**Mycolicibacterium smegmatis MSMEG_3619 Short chain dehydrogenase**

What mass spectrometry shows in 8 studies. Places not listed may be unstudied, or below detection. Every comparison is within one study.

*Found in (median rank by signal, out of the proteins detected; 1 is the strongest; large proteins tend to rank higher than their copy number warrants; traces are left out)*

cultured cells; #330 of 2800 (7 studies, 130 to 860)

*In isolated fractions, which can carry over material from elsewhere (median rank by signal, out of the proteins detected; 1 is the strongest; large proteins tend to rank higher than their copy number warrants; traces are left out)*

cultured cells, ribosomes; #110 of 3100 (1 study)
cultured cells, soluble fraction; #240 of 1600 (1 study)